# GLYMA_17G045800 (Sucrose synthase), Glycine max

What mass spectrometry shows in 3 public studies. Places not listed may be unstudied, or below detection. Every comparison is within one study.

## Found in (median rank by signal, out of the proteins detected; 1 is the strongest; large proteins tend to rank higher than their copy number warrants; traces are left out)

• root	#14 of 5500 (1 study)
• radicle	#1200 of 3100 (1 study)
• leaf	#2900 of 7200 (1 study)